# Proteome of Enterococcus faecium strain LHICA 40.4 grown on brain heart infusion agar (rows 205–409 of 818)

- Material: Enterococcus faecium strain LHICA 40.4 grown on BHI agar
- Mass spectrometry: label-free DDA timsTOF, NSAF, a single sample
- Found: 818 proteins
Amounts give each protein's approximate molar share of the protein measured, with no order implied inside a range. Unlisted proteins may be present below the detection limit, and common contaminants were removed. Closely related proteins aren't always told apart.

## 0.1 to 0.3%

| id | protein |
| --- | --- |
| WP_002285988.1 | ROK family prot |
| WP_002287167.1 | peptidylprolyl |
| WP_002289243.1 | glycoside hydro |
| WP_002290803.1 | thioredoxin |
| WP_002291966.1 | transcriptional |
| WP_002293129.1 | 30S ribosomal p |
| WP_002293714.1 | NAD(P)H-depende |
| WP_002293875.1 | ribosome recycl |
| WP_002294099.1 | serine hydroxym |
| WP_002295783.1 | phenylalanine-- |
| WP_002295975.1 | 50S ribosomal p |
| WP_002296161.1 | glycine--tRNA l |
| WP_002297551.1 | hypothetical pr |
| WP_002298534.1 | NAD-dependent e |
| WP_002317579.1 | cupin domain-co |
| WP_002318859.1 | M3 family oligoendopeptidase |
| WP_002319136.1 | hypothetical pr |
| WP_002319546.1 | tyrosine decarboxylase |
| WP_002326049.1 | Gfo/Idh/MocA family oxidoredu |
| WP_002327288.1 | oligoendopeptidase F |
| WP_002327753.1 | VOC family prot |
| WP_002327829.1 | nucleotide exch |
| WP_002327845.1 | beta-galactosidase small subu |
| WP_038809364.1 | DIP1984 family |
| WP_038809392.1 | sugar-phosphatase |
| WP_038809467.1 | alpha,alpha-phosphotrehalase |
| WP_038809526.1 | phosphate signaling complex p |
| WP_038809553.1 | threonine--tRNA ligase |
| WP_038809567.1 | oligopeptide ABC transporter |
| WP_038809805.1 | NAD(P)/FAD-dependent oxidored |
| WP_038809905.1 | NAD(P)-dependent oxidoreducta |
| WP_038810143.1 | universal stress protein |
| WP_258410475.1 | S8 family serine peptidase |

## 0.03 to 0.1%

| id | protein |
| --- | --- |
| WP_002286073.1 | DUF6530 family |
| WP_002286258.1 | Spx/MgsR family |
| WP_002286304.1 | ABC transporter |
| WP_002286327.1 | hypothetical pr |
| WP_002286618.1 | glucose-6-phosp |
| WP_002286653.1 | arginine repres |
| WP_002286660.1 | bifunctional me |
| WP_002286662.1 | transcription a |
| WP_002286913.1 | 50S ribosomal p |
| WP_002287135.1 | bifunctional ol |
| WP_002287159.1 | TIGR01457 famil |
| WP_002287163.1 | phosphatidylgly |
| WP_002287272.1 | FMN-dependent N |
| WP_002287336.1 | ribonuclease Y |
| WP_002287345.1 | pur operon repr |
| WP_002287347.1 | ribose-phosphat |
| WP_002287356.1 | hypothetical pr |
| WP_002287358.1 | guanylate kinas |
| WP_002287376.1 | Stp1/IreP famil |
| WP_002287391.1 | YebC/PmpR famil |
| WP_002287505.1 | 30S ribosomal p |
| WP_002287684.1 | SUF system NifU |
| WP_002287686.1 | Fe-S cluster as |
| WP_002287767.1 | N-acetylmannosa |
| WP_002287792.1 | class 1b ribonu |
| WP_002287889.1 | ABC transporter |
| WP_002288005.1 | aldo/keto reduc |
| WP_002288361.1 | DNA polymerase |
| WP_002288368.1 | single-stranded |
| WP_002288419.1 | HslU--HslV pept |
| WP_002288573.1 | YxeA family pro |
| WP_002288592.1 | Cof-type HAD-II |
| WP_002288669.1 | 50S ribosomal p |
| WP_002288670.1 | 50S ribosomal p |
| WP_002288677.1 | 50S ribosomal p |
| WP_002288679.1 | 50S ribosomal p |
| WP_002288722.1 | energy-coupling |
| WP_002288741.1 | pyruvate carbox |
| WP_002288749.1 | rRNA maturation |
| WP_002288767.1 | asparagine--tRN |
| WP_002288805.1 | ParA family pro |
| WP_002288850.1 | response regula |
| WP_002288886.1 | HD domain-conta |
| WP_002289005.1 | F0F1 ATP syntha |
| WP_002289093.1 | 50S ribosomal p |
| WP_002289103.1 | histidine--tRNA |
| WP_002289184.1 | carboxypeptidas |
| WP_002289325.1 | methionine--tRN |
| WP_002289374.1 | molecular chape |
| WP_002289439.1 | S-ribosylhomocy |
| WP_002289452.1 | 50S ribosomal p |
| WP_002289551.1 | acylphosphatase |
| WP_002289575.1 | DUF948 domain-c |
| WP_002289619.1 | acetolactate de |
| WP_002290443.1 | 30S ribosomal p |
| WP_002290449.1 | 50S ribosomal p |
| WP_002290825.1 | DUF1827 family |
| WP_002290973.1 | response regula |
| WP_002291069.1 | methylglyoxal s |
| WP_002291889.1 |  |
| WP_002291995.1 | DUF1149 family |
| WP_002292068.1 | ATP-dependent C |
| WP_002292113.1 | amino acid ABC |
| WP_002292188.1 | 30S ribosomal p |
| WP_002292340.1 | cyclic-di-AMP r |
| WP_002292575.1 | putative heavy |
| WP_002292782.1 | GntR family tra |
| WP_002292794.1 | F0F1 ATP syntha |
| WP_002292929.1 | universal stres |
| WP_002293877.1 | UMP kinase |
| WP_002293915.1 | asparagine synt |
| WP_002294157.1 | dipeptidase Pep |
| WP_002294192.1 | betaine/proline |
| WP_002294234.1 | chorismate muta |
| WP_002294587.1 | 50S ribosomal p |
| WP_002295268.1 | response regula |
| WP_002295469.1 | xanthine phosph |
| WP_002295626.1 | single-stranded |
| WP_002295795.1 | enoyl-ACP reduc |
| WP_002295800.1 | DUF871 domain-c |
| WP_002295835.1 | cell division r |
| WP_002295905.1 | hypothetical pr |
| WP_002295964.1 | DNA-directed RN |
| WP_002296055.1 | lysine--tRNA li |
| WP_002296565.1 |  |
| WP_002296677.1 | alkaline shock |
| WP_002296994.1 | aldose 1-epimer |
| WP_002297539.1 | DeoR/GlpR famil |
| WP_002297685.1 | nicotinate phos |
| WP_002297967.1 | GNAT family N-acetyltransfera |
| WP_002298110.1 | ATP-dependent p |
| WP_002298122.1 | DegV family pro |
| WP_002298200.1 | bifunctional UD |
| WP_002298445.1 | transporter sub |
| WP_002299607.1 | MBL fold metall |
| WP_002299704.1 | alanine--tRNA l |
| WP_002300794.1 | preprotein tran |
| WP_002302000.1 | cyclopropane-fa |
| WP_002302013.1 | hypothetical pr |
| WP_002302095.1 | 2-dehydropantoa |
| WP_002303161.1 | citrate lyase s |
| WP_002303435.1 | CpsD/CapB famil |
| WP_002303792.1 |  |
| WP_002307286.1 | serine--tRNA li |
| WP_002307390.1 | D-alanine--D-al |
| WP_002310367.1 | 3-hydroxyacyl-A |
| WP_002316425.1 | DUF2969 domain- |
| WP_002316532.1 | DegV family pro |
| WP_002317046.1 | signal recognition particle-d |
| WP_002317066.1 | amino acid ABC |
| WP_002318393.1 | methionine adenosyltransferas |
| WP_002318651.1 | VOC family protein |
| WP_002318838.1 | glutamate-5-semialdehyde dehy |
| WP_002318867.1 | leucine--tRNA ligase |
| WP_002318986.1 | cysteine hydrolase |
| WP_002319007.1 | class 1b ribonu |
| WP_002319149.1 | ATP-dependent c |
| WP_002319183.1 | YtxH domain-containing protei |
| WP_002319423.1 | ABC transporter ATP-binding p |
| WP_002319440.1 | Cof-type HAD-IIB family hydro |
| WP_002319456.1 | PTS system trehalose-specific |
| WP_002321517.1 | branched-chain |
| WP_002325988.1 | PTS glucitol/sorbitol transpo |
| WP_002326917.1 | ribosome matura |
| WP_002326935.1 | phosphoglucosamine mutase |
| WP_002326945.1 |  |
| WP_002327184.1 | dTMP kinase |
| WP_002327425.1 | 5-bromo-4-chloroindolyl phosp |
| WP_002327443.1 | galactokinase |
| WP_002327450.1 | aspartate-semialdehyde dehydr |
| WP_002329017.1 | PTS system mann |
| WP_002330472.1 | GTP cyclohydrol |
| WP_002341275.1 | ACP S-malonyltr |
| WP_002345825.1 | galactose-6-pho |
| WP_002348827.1 | aminopeptidase |
| WP_002376595.1 | magnesium trans |
| WP_025370695.1 | ATP-binding cas |
| WP_033647215.1 | thioredoxin family protein |
| WP_038809146.1 | glycine--tRNA l |
| WP_038809218.1 | UDP-N-acetylmuramoyl-L-alanin |
| WP_038809296.1 | cytochrome P450 |
| WP_038809348.1 | thioredoxin-dis |
| WP_038809421.1 | diacylglycerol kinase family |
| WP_038809432.1 | peptidase T |
| WP_038809447.1 | F0F1 ATP synthase subunit gam |
| WP_038809469.1 | glutamine--fructose-6-phospha |
| WP_038809484.1 | tail protein |
| WP_038809489.1 | cystathionine gamma-synthase |
| WP_038809501.1 | valine--tRNA ligase |
| WP_038809507.1 | ribose-phosphate diphosphokin |
| WP_038809544.1 | ketoacyl-ACP synthase III |
| WP_038809545.1 | acetyl-CoA carboxylase biotin |
| WP_038809569.1 | phosphate acyltransferase Pls |
| WP_038809577.1 | metal-dependent hydrolase |
| WP_038809582.1 | pyridoxal phosphate-dependent |
| WP_038809618.1 | hypothetical protein |
| WP_038809619.1 | hydroxymethylglutaryl-CoA syn |
| WP_038809623.1 | UDP-glucose 4-epimerase GalE |
| WP_038809652.1 | iron-sulfur cluster biosynthe |
| WP_038809668.1 | insulinase family protein |
| WP_038809676.1 | phenylalanine--tRNA ligase su |
| WP_038809680.1 | nitroreductase family protein |
| WP_038809799.1 | 23S rRNA (uracil(1939)-C(5))- |
| WP_038809847.1 | CTP synthase |
| WP_038809857.1 | NAD(P)H-dependent glycerol-3- |
| WP_038809887.1 | peptide chain release factor |
| WP_038809926.1 | pyridoxal phosp |
| WP_038810019.1 | zinc-binding alcohol dehydrog |
| WP_038810054.1 | hypothetical protein |
| WP_038810141.1 | bifunctional hydroxymethylpyr |
| WP_047629775.1 | glycosyltransferase family 8 |
| WP_077940756.1 | ribosome silenc |